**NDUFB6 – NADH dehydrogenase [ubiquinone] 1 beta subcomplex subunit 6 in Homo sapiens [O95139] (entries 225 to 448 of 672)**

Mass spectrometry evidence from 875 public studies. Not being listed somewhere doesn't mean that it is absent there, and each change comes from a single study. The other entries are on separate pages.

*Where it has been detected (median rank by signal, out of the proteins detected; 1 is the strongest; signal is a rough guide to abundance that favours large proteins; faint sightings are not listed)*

- T cells: no. 2000 of 4400 (5 studies, 1400 to 3000)
- KM12C cells: no. 2500 of 6800 (1 study)
- colon organoids: no. 2600 of 7500 (1 study)
- small airway: no. 1600 of 2600 (1 study)
- HFFF2 cells: no. 2500 of 6700 (1 study)
- BT-20 cells: no. 2400 of 6000 (2 studies, 2300 to 2400)
- MEL202 R625G-DEG cells: no. 2700 of 7900 (1 study)
- frontal cortex: no. 2000 of 4100 (3 studies, 1300 to 2700)
- OCI-Ly1 cells: no. 2700 of 7900 (1 study)
- Huh7 cells (Homo sapiens with Severe acute respiratory syndrome coronavirus 2): no. 2300 of 5900 (2 studies, 2100 to 2600)
- kidney organoids: no. 2000 of 4200 (1 study)
- PC-3 cells: no. 2500 of 6600 (8 studies, middle half 1600 to 3400)
- pancreatic β-like cell spheroids: no. 1500 of 2400 (1 study)
- CuFi-5 cells: no. 1800 of 3700 (1 study)
- HFFF-TERT fibroblasts (Homo sapiens with Human betaherpesvirus 5): no. 2600 of 7000 (2 studies, 2000 to 3100)
- AML blasts: no. 2300 of 5800 (2 studies, 2300 to 2400)
- HL-60 cells: no. 2300 of 5500 (2 studies, 1900 to 2700)
- femoral artery: no. 1900 of 3600 (1 study)
- PL-21 cells: no. 2300 of 5700 (1 study)
- meningioma: no. 1400 of 2100 (1 study)
- osteosarcoma cells: no. 2600 of 7100 (1 study)
- A2780 cells: no. 2700 of 7600 (2 studies, 1100 to 4300)
- breast tumor: no. 2500 of 6700 (1 study)
- SD-1 cells: no. 2300 of 5700 (1 study)
- KM12L4a cells: no. 2300 of 5600 (1 study)
- NCI-H292 cells: no. 2400 of 6000 (1 study)
- kidney tubular epithelial cells: no. 3000 of 9200 (1 study)
- brain: no. 2200 of 5100 (3 studies, 700 to 2500)
- hepatocyte spheroids: no. 1800 of 3400 (2 studies, 1600 to 2100)
- articular chondrocytes: no. 2700 of 7200 (1 study)
- hematopoietic stem cells: no. 1800 of 3500 (1 study)
- lung tumor: no. 2400 of 5700 (4 studies, 1700 to 2600)
- amniotic fluid cells: no. 1600 of 2700 (1 study)
- granulosa cells: no. 1800 of 3400 (1 study)
- sperm: no. 2200 of 5000 (4 studies, 1400 to 2700)
- H460 cells: no. 2500 of 6500 (1 study)
- LUHMES cells: no. 2200 of 4700 (2 studies, 1900 to 2400)
- MEG-01 cells: no. 2700 of 7300 (2 studies, 2400 to 3000)
- MOLM-13 cells: no. 2800 of 7600 (2 studies, 2700 to 2800)
- urothelial cells (Homo sapiens with BK polyomavirus): no. 2700 of 7500 (1 study)
- MM.1S cells: no. 2400 of 5900 (7 studies, 630 to 3300)
- keratinocytes: no. 2000 of 3900 (4 studies, 860 to 2500)
- coronary artery smooth muscle cells: no. 2000 of 3800 (1 study)
- induced pluripotent stem cells: no. 2800 of 7800 (11 studies, middle half 2100 to 3000)
- HEK293 Flp-In cells: no. 2900 of 8400 (1 study)
- SH-SY5Y cells: no. 2800 of 7500 (11 studies, middle half 2400 to 3600)
- SKM-1 cells: no. 2500 of 6000 (1 study)
- HSMM-C3 cells: no. 2100 of 4100 (1 study)
- CD8+ CAR-T cells: no. 2600 of 6400 (1 study)
- fibroblasts (Homo sapiens with Human betaherpesvirus 5): no. 2700 of 6900 (1 study)
- urothelial tumor cells: no. 2000 of 3700 (1 study)
- neural progenitor cells: no. 2800 of 7300 (3 studies, 1600 to 3500)
- urothelial cells: no. 2800 of 7500 (1 study)
- renal proximal tubular epithelial cells: no. 2800 of 7500 (1 study)
- K562 cells: no. 2700 of 6900 (16 studies, middle half 2000 to 3200)
- olfactory mucosa: no. 1900 of 3300 (1 study)
- monocytes: no. 2000 of 3900 (1 study)
- ovarian tumor: no. 2800 of 7300 (3 studies, 1300 to 4000)
- SW480 cells: no. 2700 of 6900 (7 studies, 1400 to 4300)
- high-grade glioma: no. 2200 of 4600 (1 study)
- pluripotent stem cells: no. 2500 of 5600 (1 study)
- A549-ACE2 cells: no. 2500 of 5700 (2 studies, 2200 to 2800)
- A549 cells: no. 2700 of 6500 (23 studies, middle half 1900 to 3000)
- aortic smooth muscle cells: no. 2400 of 5300 (1 study)
- induced hepatocytes: no. 2500 of 5900 (1 study)
- AGS cells: no. 2400 of 5300 (3 studies, 2100 to 3000)
- A375 cells: no. 2500 of 5900 (12 studies, middle half 2400 to 3700)
- SK-MEL-147 cells: no. 3000 of 8000 (1 study)
- luminal progenitor cells: no. 2500 of 5800 (1 study)
- AsPC-1 cells: no. 2700 of 6700 (1 study)
- ME-1 cells: no. 2500 of 5800 (1 study)
- Huh7 xenograft tumor (Homo sapiens with Mus musculus): no. 2200 of 4400 (1 study)
- THP-1 cells: no. 2600 of 6000 (10 studies, middle half 1700 to 3000)
- SK-MEL-28 cells: no. 2800 of 7000 (2 studies, 2000 to 3600)
- Panc-1 cells: no. 2700 of 6600 (5 studies, 1200 to 3600)
- SK-N-SH cells (Homo sapiens with Severe acute respiratory syndrome coronavirus 2): no. 2300 of 4600 (1 study)
- hepatic progenitor cells: no. 2000 of 3400 (1 study)
- hepatocyte-like cells: no. 1900 of 3300 (1 study)
- blastocyst: no. 2600 of 5800 (1 study)
- pancreatic cancer cell lines: no. 2000 of 3500 (1 study)
- MM6 cells: no. 2600 of 5900 (1 study)
- KM12SM cells: no. 2800 of 6700 (1 study)
- U2OS cells: no. 2600 of 5900 (14 studies, middle half 1900 to 3100)
- iPSC-derived macrophages: no. 2900 of 7200 (2 studies, 1300 to 4500)
- A549 cells (Homo sapiens with Simian adenovirus Y25 with Severe acute respiratory syndrome coronavirus 2): no. 2700 of 6400 (1 study)
- 3D bone model: no. 2000 of 3300 (1 study)
- embryoid bodies: no. 2900 of 7200 (1 study)
- MV4-11 cells: no. 2700 of 6300 (6 studies, 1500 to 4100)
- Burkitt lymphoma tumor: no. 2400 of 4900 (1 study)
- SW620 cells: no. 2800 of 6800 (3 studies, 2500 to 3300)
- A673 cells: no. 2600 of 5900 (2 studies, 2100 to 3100)
- pancreatic islets: no. 2600 of 5800 (2 studies, 1800 to 3400)
- bronchoalveolar lavage fluid: no. 2300 of 4600 (1 study)
- renal proximal tubular epithelial cells (Homo sapiens with BK polyomavirus): no. 3000 of 7500 (1 study)
- giant cell tumor of bone cells: no. 2900 of 7000 (1 study)
- bone marrow mesenchymal stem cells: no. 2900 of 7100 (1 study)
- ovarian clear cell carcinoma cells: no. 2700 of 6100 (1 study)
- hESC-derived organoids: no. 2900 of 7200 (1 study)
- H4 cells: no. 2500 of 5100 (1 study)
- MUTZ-3 cells: no. 2200 of 4200 (1 study)
- KG-1 cells: no. 2700 of 6000 (1 study)
- HEK293T cells: no. 2600 of 5700 (26 studies, middle half 1900 to 3200)
- HepAD38 cells: no. 2300 of 4400 (1 study)
- PLB-985 cells: no. 2700 of 5900 (1 study)
- CD4+CCR6+ T cells: no. 2500 of 5000 (1 study)
- platelets: no. 2100 of 3500 (3 studies, 870 to 2100)
- OECM-1 cells: no. 2900 of 6700 (1 study)
- HCT116 cells: no. 2800 of 6300 (21 studies, middle half 2300 to 3000)
- DLD-1 cells: no. 3100 of 7800 (4 studies, 1500 to 3300)
- neural stem cells: no. 3200 of 8400 (2 studies, 2400 to 4100)
- acute myeloid leukemia cells: no. 2300 of 4300 (1 study)
- U1 cells (Homo sapiens with Human immunodeficiency virus 1): no. 2800 of 6400 (1 study)
- iPSC-derived cardioids: no. 2400 of 4600 (1 study)
- colorectal cancer organoids: no. 2800 of 6300 (2 studies, 2100 to 3500)
- TT cells: no. 3200 of 8100 (1 study)
- EA.hy926 cells: no. 3100 of 7900 (2 studies, 2900 to 3400)
- CD34+ bone marrow cells: no. 2300 of 4100 (1 study)
- 2-cell embryo: no. 2800 of 6100 (1 study)
- A549-ACE2 cells (Homo sapiens with Severe acute respiratory syndrome coronavirus 2): no. 2700 of 5700 (2 studies, 2400 to 3000)
- cortical organoids: no. 2500 of 4900 (1 study)
- PeTa cells: no. 2200 of 3700 (1 study)
- D283 Med cells: no. 3500 of 9600 (1 study)
- T-REx-293 cells: no. 3000 of 7100 (2 studies, 2500 to 3500)
- OCI-AML2 cells: no. 2600 of 5200 (2 studies, 2200 to 3000)
- fibroblasts (Homo sapiens with human cytomegalovirus): no. 2900 of 6600 (1 study)
- OKF6/TERT1 cells: no. 2300 of 4100 (1 study)
- iPSC-derived cortical neurons: no. 2700 of 5500 (2 studies, 1900 to 3500)
- RH36 cells: no. 2400 of 4300 (1 study)
- OCI-AML3 cells: no. 2400 of 4300 (3 studies, 1700 to 3000)
- peripheral blood mononuclear cells: no. 2800 of 6100 (4 studies, 1600 to 3800)
- HT-29 cells: no. 3100 of 7500 (5 studies, 520 to 3800)
- RPE1 cells: no. 2500 of 4600 (3 studies, 1800 to 2900)
- placental villi (Homo sapiens with Zika virus): no. 2100 of 3200 (1 study)
- VL-17A cells: no. 2800 of 6100 (1 study)
- Caco-2 cells: no. 2600 of 5200 (3 studies, 2500 to 2700)
- iPSC-derived astrocytes (Homo sapiens with JC polyomavirus): no. 3200 of 7600 (1 study)
- limbal epithelial stem cells: no. 2300 of 4100 (1 study)
- paraganglioma: no. 2100 of 3500 (1 study)
- MIA PaCa-2 cells: no. 2900 of 6500 (6 studies, 1500 to 3300)
- EOL-1 cells: no. 2800 of 5900 (1 study)
- WaGa cells (Homo sapiens with Merkel cell polyomavirus): no. 2300 of 4000 (1 study)
- AML cells: no. 2800 of 5800 (4 studies, 1100 to 3600)
- kidney tubules: no. 2600 of 5000 (1 study)
- A549 cells (Homo sapiens with Severe acute respiratory syndrome coronavirus 2): no. 2800 of 6000 (2 studies, 2300 to 3300)
- skin fibroblasts: no. 2800 of 5700 (3 studies, 2100 to 2800)
- RD cells: no. 3200 of 7700 (2 studies, 2400 to 4000)
- NB4 cells: no. 2600 of 4900 (2 studies, 2200 to 3000)
- P12-ICHIKAWA cells: no. 2100 of 3300 (1 study)
- KYSE-270 cells: no. 3300 of 8300 (1 study)
- intracellular in epithelial cells (Pseudomonas aeruginosa with Homo sapiens): no. 2400 of 4200 (1 study)
- RPMI-8226 cells: no. 2900 of 6200 (2 studies, 2700 to 3100)
- RERF-LC-KJ cells: no. 2100 of 3300 (1 study)
- LS180 cells: no. 3900 of 11000 (1 study)
- NCI-H1650 cells: no. 2100 of 3300 (1 study)
- fibroblasts: no. 3100 of 7000 (4 studies, 2900 to 3700)
- foreskin fibroblasts: no. 3100 of 7200 (1 study)
- pelvis bone marrow: no. 2700 of 5500 (1 study)
- U-937 cells: no. 2800 of 5800 (5 studies, 720 to 3700)
- ML-2 cells: no. 2800 of 5800 (1 study)
- MRC-5 cells: no. 2600 of 4700 (2 studies, 1400 to 3700)
- ileum: no. 2200 of 3500 (1 study)
- OCI-AML5 cells: no. 2900 of 5900 (1 study)
- blood: no. 2200 of 3400 (1 study)
- osteoblasts: no. 3200 of 7100 (1 study)
- GAMG cells: no. 3100 of 7000 (2 studies, 2700 to 3600)
- RKO cells: no. 2900 of 5900 (7 studies, 2200 to 3700)
- pancreas: no. 3000 of 6200 (3 studies, 1700 to 3000)
- chronic lymphocytic leukemia cells: no. 2400 of 4000 (2 studies, 2400 to 2500)
- UM-UC-3 cells: no. 2700 of 5200 (1 study)
- liver sinusoidal endothelial cells: no. 3100 of 6800 (1 study)
- stem cell-derived cardiomyocyte aggregates: no. 2400 of 4000 (1 study)
- EGI-1 cells: no. 2900 of 5800 (1 study)
- WM239A cells: no. 3200 of 7200 (1 study)
- JJN-3 cells: no. 3500 of 8400 (1 study)
- Caco-2 cells (Homo sapiens with Severe acute respiratory syndrome coronavirus 2): no. 2700 of 5100 (4 studies, 1700 to 3200)
- intermediate monocytes: no. 2500 of 4100 (1 study)
- bronchial epithelial cells: no. 2300 of 3700 (1 study)
- SKOV3-IP1 cells: no. 3000 of 6300 (1 study)
- LP-1 cells: no. 3500 of 8100 (1 study)
- THP-1 macrophages: no. 2900 of 5500 (5 studies, 1500 to 4000)
- pancreatic tumor: no. 3500 of 8200 (2 studies, 2600 to 4400)
- pancreatic duct-like organoids: no. 2800 of 5200 (2 studies, 2100 to 3400)
- brain microvascular endothelial cells: no. 3100 of 6500 (2 studies, 3000 to 3200)
- NALM-6 cells: no. 3500 of 8100 (1 study)
- HaCaT cells: no. 2900 of 5800 (5 studies, 850 to 4900)
- cerebral organoids: no. 3200 of 6800 (5 studies, 690 to 3800)
- gingival fibroblasts (Homo sapiens with Human alphaherpesvirus 1): no. 2800 of 5200 (1 study)
- SaOS-2 cells: no. 3200 of 7000 (1 study)
- SNU-C5 cells (Homo sapiens with Escherichia coli): no. 3700 of 9100 (1 study)
- UT-7 cells: no. 3000 of 5900 (1 study)
- KG-1a cells: no. 3000 of 6000 (1 study)
- urothelial tumoroids: no. 2400 of 3800 (1 study)
- NCI-H929 cells: no. 3600 of 8500 (1 study)
- Kasumi-1 cells: no. 2800 of 5200 (2 studies, 2400 to 3200)
- RCC4 cells: no. 3100 of 6300 (1 study)
- cultured cancer cells: no. 3600 of 8300 (1 study)
- lung: no. 3700 of 8800 (3 studies, 2500 to 4500)
- T24 cells: no. 3500 of 7700 (2 studies, 2700 to 4200)
- testis: no. 3000 of 5700 (1 study)
- pancreatic tumor epithelium: no. 2200 of 3200 (1 study)
- organotypic epidermis: no. 3300 of 6700 (1 study)
- RPTEC/TERT1 cells: no. 2500 of 4000 (1 study)
- HFF-1 cells (Homo sapiens with Human betaherpesvirus 5): no. 2800 of 5100 (1 study)
- SK-N-SH cells: no. 2300 of 3300 (1 study)
- GSC456 glioblastoma stem cells: no. 3300 of 7000 (1 study)
- melanoma: no. 3100 of 6100 (2 studies, 2300 to 3900)
- ERα-CALUX cells: no. 2800 of 4700 (1 study)
- metastatic pancreatic ductal adenocarcinoma tumor: no. 3300 of 7000 (1 study)
- PSN1 cells: no. 3800 of 8900 (1 study)
- SK-HEP-1 cells: no. 2400 of 3600 (1 study)
- dermal microvascular endothelial cells: no. 3300 of 6700 (2 studies, 3100 to 3500)
- Ewing sarcoma xenograft tumors (Homo sapiens with Mus musculus): no. 3000 of 5600 (1 study)
- A549 cells (Homo sapiens with Influenza B virus): no. 3000 of 5300 (1 study)
- MDA-MB-231 cells: no. 3100 of 6000 (16 studies, middle half 2100 to 3700)
- T-ALL cells: no. 3500 of 7500 (1 study)
- peripheral blood leukemia cells: no. 3000 of 5600 (3 studies, 2300 to 3200)
- OPM-2 cells: no. 3700 of 8100 (1 study)
- SNU-C5 cells: no. 3600 of 8000 (1 study)
- SET-2 cells: no. 3100 of 5900 (1 study)
- Jurkat cells: no. 3300 of 6400 (8 studies, middle half 2200 to 3700)
- glioma stem cells: no. 3400 of 7000 (3 studies, 2100 to 3500)
- MDA-MB-468 cells: no. 3800 of 8800 (2 studies, 2600 to 5100)
- bone marrow mesenchymal stromal cells: no. 3200 of 5800 (1 study)
- cancer cell lines: no. 3400 of 6900 (2 studies, 2300 to 4600)